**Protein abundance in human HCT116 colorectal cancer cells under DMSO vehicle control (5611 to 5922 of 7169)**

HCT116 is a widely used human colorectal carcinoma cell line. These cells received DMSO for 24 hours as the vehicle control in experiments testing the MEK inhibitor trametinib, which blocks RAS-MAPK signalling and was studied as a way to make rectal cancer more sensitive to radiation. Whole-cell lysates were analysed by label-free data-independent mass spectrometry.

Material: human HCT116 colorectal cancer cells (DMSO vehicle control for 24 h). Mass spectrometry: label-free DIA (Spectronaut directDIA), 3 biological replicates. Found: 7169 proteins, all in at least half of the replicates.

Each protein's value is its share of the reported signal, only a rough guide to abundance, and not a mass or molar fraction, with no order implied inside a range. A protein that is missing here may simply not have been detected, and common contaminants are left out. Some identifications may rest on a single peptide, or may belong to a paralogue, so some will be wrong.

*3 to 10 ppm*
Kynurenine/alpha-aminoadipate aminotransferase, mitochondrial (AADAT)
Alpha-aminoadipic semialdehyde synthase, mitochondrial (AASS)
Lysophosphatidylserine lipase ABHD12 (ABHD12)
1-acylglycerol-3-phosphate O-acyltransferase ABHD5 (ABHD5)
Acyl-CoA dehydrogenase family member 10 (ACAD10)
Lysosomal acid phosphatase (ACP2)
Medium-chain acyl-CoA ligase ACSF2, mitochondrial (ACSF2)
Alpha-actinin-2 (ACTN2)
Actin-related protein 8 (ACTR8)
Adhesion G protein-coupled receptor L3 (ADGRL3)
Arf-GAP with GTPase, ANK repeat and PH domain-containing protein 2 (AGAP2)
Protein argonaute-3 (AGO3)
Allograft inflammatory factor 1-like (AIF1L)
RAC-beta serine/threonine-protein kinase (AKT2)
GDP-Man:Man(3)GlcNAc(2)-PP-Dol alpha-1,2-mannosyltransferase (ALG11)
AMP deaminase 3 (AMPD3)
Ankyrin-3 (ANK3)
Serine/threonine-protein phosphatase 6 regulatory ankyrin repeat subunit C (ANKRD52)
Amyloid beta precursor like protein 2 (APLP2)
Apolipoprotein L2 (APOL2)
Aprataxin (APTX)
Amphiregulin (AREG)
Rho GTPase-activating protein 27 (ARHGAP27)
Rho guanine nucleotide exchange factor 11 (ARHGEF11)
Rho guanine nucleotide exchange factor 18 (ARHGEF18)
Rho guanine nucleotide exchange factor 5 (ARHGEF5)
AT-rich interactive domain-containing protein 4A (ARID4A)
LisH domain-containing protein ARMC9 (ARMC9)
Armadillo-like helical domain-containing protein 3 (ARMH3)
Aryl hydrocarbon receptor nuclear translocator (ARNT)
Arpin (ARPIN)
Arf-GAP with SH3 domain, ANK repeat and PH domain-containing protein 1 (ASAP1)
Cyclic AMP-dependent transcription factor ATF-6 alpha (ATF6)
Sarcoplasmic/endoplasmic reticulum calcium ATPase 3 (ATP2A3)
Attractin (ATRN)
N-acetyllactosaminide beta-1,3-N-acetylglucosaminyltransferase 3 (B3GNT3)
BAG family molecular chaperone regulator 1 (BAG1)
Bcl-2 homologous antagonist/killer (BAK1)
2-oxoisovalerate dehydrogenase subunit beta, mitochondrial (BCKDHB)
Myc box-dependent-interacting protein 1 (BIN1)
Baculoviral IAP repeat-containing protein 2 (BIRC2)
Biogenesis of lysosome-related organelles complex 1 subunit 6 (BLOC1S6)
Uncharacterized protein C1orf122 (C1orf122)
C2 domain-containing protein 2 (C2CD2)
UPF0598 protein C8orf82 (C8orf82)
Calcium/calmodulin-dependent protein kinase type IV (CAMK4)
Adenylyl cyclase-associated protein 2 (CAP2)
Caspase-6 (CASP6)
Chromobox protein homolog 2 (CBX2)
E3 SUMO-protein ligase CBX4 (CBX4)
Coiled-coil domain-containing protein 12 (CCDC12)
Cyclin-L1 (CCNL1)
CD82 antigen (CD82)
Cell division cycle-associated protein 2 (CDCA2)
Protein CEBPZOS (CEBPZOS)
Centromere protein C (CENPC)
Centromere protein M (CENPM)
Centrosomal protein of 78 kDa (CEP78)
Mitochondrial intermembrane space import and assembly protein 40 (CHCHD4)
MICOS complex subunit MIC25 (CHCHD6)
Chondroitin sulfate synthase 1 (CHSY1)
Cytosolic iron-sulfur assembly component 3 (CIAO3)
Cip1-interacting zinc finger protein (CIZ1)
Cyclin-dependent kinases regulatory subunit 1 (CKS1B)
H(+)/Cl(-) exchange transporter 7 (CLCN7)
Dual specificity protein kinase CLK1 (CLK1)
C-Maf-inducing protein (CMIP)
Cap-specific mRNA (nucleoside-2'-O-)-methyltransferase 2 (CMTR2)
CCR4-NOT transcription complex subunit 6-like (CNOT6L)
Cytochrome c oxidase assembly factor 6 homolog (COA6)
Collagen alpha-1(XVIII) chain (COL18A1)
Catechol O-methyltransferase domain-containing protein 1 (COMTD1)
Ubiquinone biosynthesis O-methyltransferase, mitochondrial (COQ3)
Ubiquinone biosynthesis monooxygenase COQ6, mitochondrial (COQ6)
Chondroitin sulfate proteoglycan 4 (CSPG4)
Pro-cathepsin H (CTSH)
CUE domain-containing protein 1 (CUEDC1)
NADH-cytochrome b5 reductase 2 (CYB5R2)
DDB1- and CUL4-associated factor 10 (DCAF10)
DCN1-like protein 3 (DCUN1D3)
Probable ATP-dependent RNA helicase DDX59 (DDX59)
Sphingolipid delta(4)-desaturase DES1 (DEGS1)
DENN domain-containing protein 2D (DENND2D)
Dehydrogenase/reductase SDR family member 2, mitochondrial (DHRS2)
DmX-like protein 1 (DMXL1)
DNA replication ATP-dependent helicase/nuclease DNA2 (DNA2)
Dynein axonemal heavy chain 5 (DNAH5)
DnaJ homolog subfamily C member 17 (DNAJC17)
Dipeptidyl peptidase 4 (DPP4)
Down syndrome cell adhesion molecule like 1, isoform CRA_b (DSCAML1)
Dysferlin (DYSF)
Transcription factor E2F3 (E2F3)
ER degradation-enhancing alpha-mannosidase-like protein 3 (EDEM3)
Eukaryotic translation initiation factor 2-alpha kinase 3 (EIF2AK3)
Eukaryotic translation initiation factor 4E transporter (EIF4ENIF1)
ETS-related transcription factor Elf-1 (ELF1)
Band 4.1-like protein 5 (EPB41L5)
Separin (ESPL1)
Envoplakin (EVPL)
Exonuclease 3'-5' domain-containing protein 2 (EXD2)
Tissue factor (F3)
Protein FAM118B (FAM118B)
Protein FAM98C (FAM98C)
FAST kinase domain-containing protein 1, mitochondrial (FASTKD1)
F-BAR domain only protein 2 (FCHO2)
Protein fem-1 homolog B (FEM1B)
Protein fem-1 homolog C (FEM1C)
Four and a half LIM domains protein 3 (FHL3)
Fidgetin-like protein 1 (FIGNL1)
Folylpolyglutamate synthase, mitochondrial (FPGS)
Polypeptide N-acetylgalactosaminyltransferase 3 (GALNT3)
GRIP and coiled-coil domain-containing protein 2 (GCC2)
DNA replication complex GINS protein PSF3 (GINS3)
GMP reductase 1 (GMPR)
G patch domain-containing protein 11 (GPATCH11)
Integral membrane protein GPR180 (GPR180)
Growth hormone-regulated TBC protein 1 (GRTP1)
Gasdermin-E (GSDME)
GSK3B-interacting protein (GSKIP)
HAUS augmin-like complex subunit 7 (HAUS7)
Haloacid dehalogenase-like hydrolase domain-containing protein 2 (HDHD2)
3'-5' exoribonuclease HELZ2 (HELZ2)
Methyltransferase HEMK2 (HEMK2)
High mobility group protein 20A (HMG20A)
Hyccin (HYCC1)
Intercellular adhesion molecule 1 (ICAM1)
Interferon-induced protein with tetratricopeptide repeats 2 (IFIT2)
Phosphatidylinositol 3,4,5-trisphosphate 5-phosphatase 2 (INPPL1)
Intersectin-2 (ITSN2)
Katanin p60 ATPase-containing subunit A-like 1 (KATNAL1)
Kelch repeat and BTB domain-containing protein 6 (KBTBD6)
BTB/POZ domain-containing protein KCTD9 (KCTD9)
Alpha-ketoglutarate dehydrogenase component 4 (KGD4)
Uncharacterized protein KIAA1671 (KIAA1671)
Kinase D-interacting substrate of 220 kDa (KIDINS220)
Kinesin-like protein KIF3B (KIF3B)
Kelch-like protein 9 (KLHL9)
Laminin subunit beta-2 (LAMB2)
Protein lin-9 homolog (LIN9)
Protein LRATD2 (LRATD2)
Microtubule-associated protein 1A (MAP1A)
Mitogen-activated protein kinase kinase kinase 20 (MAP3K20)
Acyl-coenzyme A thioesterase MBLAC2 (MBLAC2)
Colorectal mutant cancer protein (MCC)
Calcium uniporter regulatory subunit MCUb, mitochondrial (MCUB)
Mediator of RNA polymerase II transcription subunit 11 (MED11)
Melanotransferrin (MELTF)
E3 ubiquitin-protein ligase makorin-2 (MKRN2)
Protein ENL (MLLT1)
Large ribosomal subunit protein uL14m (MRPL14)
Large ribosomal subunit protein bL32m (MRPL32)
Mitochondrial nucleoid-associated protein 1 (MTNAP1)
Myeloid differentiation primary response protein MyD88 (MYD88)
Myosin light chain 6B (MYL6B)
Myogenesis-regulating glycosidase (MYORG)
N-alpha-acetyltransferase 40 (NAA40)
Alpha-N-acetylgalactosaminidase (NAGA)
Cytoplasmic protein NCK2 (NCK2)
Sialidase-1 (NEU1)
NF-kappa-B inhibitor-interacting Ras-like protein 2 (NKIRAS2)
NK-tumor recognition protein (NKTR)
Protein FAN (NSMAF)
tRNA (cytosine(72)-C(5))-methyltransferase NSUN6 (NSUN6)
Nucleoporin NUP42 (NUP42)
Oxysterol-binding protein 2 (OSBP2)
Peptidyl-glycine alpha-amidating monooxygenase (PAM)
Beta-parvin (PARVB)
PAS domain-containing serine/threonine-protein kinase (PASK)
Pre-B-cell leukemia transcription factor 2 (PBX2)
Protocadherin-1 (PCDH1)
[Pyruvate dehydrogenase (acetyl-transferring)] kinase isozyme 3, mitochondrial (PDK3)
Peroxisomal membrane protein PEX13 (PEX13)
GPI-N-acetylgalactosamine transferase PGAP4 (PGAP4)
Phagosome assembly factor 1 (PHAF1)
PHD finger protein 10 (PHF10)
Phosphatidylinositol 4-kinase type 2-beta (PI4K2B)
E3 SUMO-protein ligase PIAS3 (PIAS3)
Phosphatidylinositol 4,5-bisphosphate 3-kinase catalytic subunit beta isoform (PIK3CB)
Type 2 phosphatidylinositol 4,5-bisphosphate 4-phosphatase (PIP4P2)
Phosphatidylserine decarboxylase proenzyme, mitochondrial (PISD)
Membrane-associated phosphatidylinositol transfer protein 1 (PITPNM1)
Pleckstrin homology domain-containing family F member 1 (PLEKHF1)
Pleckstrin homology domain-containing family G member 3 (PLEKHG3)
Pleckstrin homology domain-containing family H member 3 (PLEKHH3)
Procollagen-lysine,2-oxoglutarate 5-dioxygenase 2 (PLOD2)
Polyamine-modulated factor 1 (PMF1)
Protein O-glucosyltransferase 2 (POGLUT2)
Protein phosphatase 1D (PPM1D)
Serine/threonine-protein phosphatase 2A 55 kDa regulatory subunit B delta isoform (PPP2R2D)
Protein phosphatase PTC7 homolog (PPTC7)
Prickle planar cell polarity protein 3 (PRICKLE3)
Pre-mRNA-splicing factor 18 (PRPF18)
Presenilin-2 (PSEN2)
Tyrosine-protein phosphatase non-receptor type 9 (PTPN9)
Receptor-type tyrosine-protein phosphatase kappa (PTPRK)
PWWP domain-containing DNA repair factor 3A (PWWP3A)
Pyridine nucleotide-disulfide oxidoreductase domain-containing protein 1 (PYROXD1)
Ras-related protein Rab-3D (RAB3D)
GEL complex subunit OPTI (RAB5IF)
Rab GTPase-binding effector protein 1 (RABEP1)
Rab5 GDP/GTP exchange factor (RABGEF1)
DNA repair protein RAD51 homolog 1 (RAD51)
Ras GTPase-activating protein nGAP (RASAL2)
RB1-inducible coiled-coil protein 1 (RB1CC1)
RNA-binding protein 47 (RBM47)
Proto-oncogene c-Rel (REL)
RELT-like protein 1 (RELL1)
Reticulophagy regulator 2 (RETREG2)
Riboflavin kinase (RFK)
E3 ubiquitin-protein ligase RING1 (RING1)
E3 ubiquitin-protein ligase RNF25 (RNF25)
Mitochondrial mRNA pseudouridine synthase RPUSD3 (RPUSD3)
AP-4 complex accessory subunit RUSC1 (RUSC1)
Protein salvador homolog 1 (SAV1)
Myotubularin-related protein 5 (SBF1)
Protein SCAI (SCAI)
Sterol regulatory element-binding protein cleavage-activating protein (SCAP)
Sex comb on midleg-like protein 2 (SCML2)
Epimerase family protein SDR39U1 (SDR39U1)
Selenocysteine insertion sequence-binding protein 2 (SECISBP2)
Selenoprotein S (SELENOS)
Semaphorin-4B (SEMA4B)
Sentrin-specific protease 1 (SENP1)
Sentrin-specific protease 2 (SENP2)
Glia-derived nexin (SERPINE2)
Seizure 6-like protein 2 (SEZ6L2)
Signal-induced proliferation-associated 1-like protein 3 (SIPA1L3)
S-phase kinase-associated protein 2 (SKP2)
Monocarboxylate transporter 2 (SLC16A7)
Mitochondrial 2-oxodicarboxylate carrier (SLC25A21)
Mitochondrial adenyl nucleotide antiporter SLC25A25 (SLC25A25)
Mitochondrial basic amino acids transporter (SLC25A29)
Zinc transporter ZIP3 (SLC39A3)
Zinc transporter ZIP6 (SLC39A6)
Proton-coupled folate transporter (SLC46A1)
Sodium-dependent multivitamin transporter (SLC5A6)
Sodium- and chloride-dependent taurine transporter (SLC6A6)
Stromal membrane-associated protein 2 (SMAP2)
Small integral membrane protein 12 (SMIM12)
Sphingomyelin phosphodiesterase 2 (SMPD2)
Smoothelin (SMTN)
Sorting nexin-24 (SNX24)
Sorting nexin-33 (SNX33)
Sorting nexin-7 (SNX7)
Spindlin interactor and repressor of chromatin-binding protein (SPINDOC)
Speckle-type POZ protein (SPOP)
Single-stranded DNA-binding protein 3 (SSBP3)
Serine/threonine-protein kinase 35 (STK35)
Syntaxin-17 (STX17)
Syntaxin-3 (STX3)
Synaptotagmin-like protein 1 (SYTL1)
Transforming acidic coiled-coil-containing protein 3 (TACC3)
Transgelin (TAGLN)
TRAF family member-associated NF-kappa-B activator (TANK)
Protein TASOR 2 (TASOR2)
Tubulin-specific chaperone cofactor E-like protein (TBCEL)
Tudor domain-containing protein 3 (TDRD3)
Tudor domain-containing protein 7 (TDRD7)
52 kDa repressor of the inhibitor of the protein kinase (THAP12)
Thrombospondin-1 (THBS1)
Mitochondrial import inner membrane translocase subunit Tim8 B (TIMM8B)
Serine/threonine-protein kinase tousled-like 1 (TLK1)
Transmembrane emp24 domain-containing protein 3 (TMED3)
Transmembrane protein 131 (TMEM131)
Protein kish-B (TMEM167B)
Putative transmembrane protein 183BP (TMEM183BP/TMEM183A)
Transmembrane protein 69 (TMEM69)
Tumor necrosis factor alpha-induced protein 2 (TNFAIP2)
Trafficking protein particle complex subunit 11 (TRAPPC11)
Trafficking protein particle complex subunit 6B (TRAPPC6B)
Tribbles homolog 3 (TRIB3)
Tripartite motif-containing protein 16 (TRIM16)
Tripartite motif-containing protein 2 (TRIM2)
Tripartite motif-containing protein 3 (TRIM3)
E3 ubiquitin-protein ligase TRIM4 (TRIM4)
Mitochondrial tRNA-specific 2-thiouridylase 1 (TRMU)
Transient receptor potential cation channel subfamily M member 4 (TRPM4)
Tetratricopeptide repeat protein 39C (TTC39C)
Transcription termination factor 1 (TTF1)
Titin (TTN)
Alpha-tocopherol transfer protein-like (TTPAL)
Tubulin alpha-1C chain (TUBA1C)
S-adenosyl-L-methionine-dependent tRNA 4-demethylwyosine synthase TYW1 (TYW1)
Ubiquitin-conjugating enzyme E2 W (UBE2W)
Ceramide glucosyltransferase (UGCG)
Ubiquitin carboxyl-terminal hydrolase 16 (USP16)
Ubiquitin carboxyl-terminal hydrolase 22 (USP22)
Ubiquitin carboxyl-terminal hydrolase 25 (USP25)
USP6 N-terminal-like protein (USP6NL)
UV radiation resistance-associated gene protein (UVRAG)
UV-stimulated scaffold protein A (UVSSA)
Versican core protein (VCAN)
Serine/threonine-protein kinase VRK3 (VRK3)
WD repeat-containing protein 62 (WDR62)
WD repeat-containing protein 76 (WDR76)
Xylulose kinase (XYLB)
YY1-associated factor 2 (YAF2)
YEATS domain-containing protein 2 (YEATS2)
Ubiquitin thioesterase OTU1 (YOD1)
Zinc finger CCCH domain-containing protein 7A (ZC3H7A)
Zinc finger CCCH-type antiviral protein 1-like (ZC3HAV1L)
Palmitoyltransferase ZDHHC17 (ZDHHC17)
Palmitoyltransferase ZDHHC3 (ZDHHC3)
E3 ubiquitin-protein ligase ZFP91 (ZFP91)
Zinc finger protein 24 (ZNF24)
Zinc finger protein 525 (ZNF525)
Zinc finger protein 592 (ZNF592)
Zinc finger protein 593 (ZNF593)
Zinc finger protein 618 (ZNF618)
Zinc finger protein 644 (ZNF644)
Zinc finger HIT domain-containing protein 3 (ZNHIT3)
Protein zwilch homolog (ZWILCH)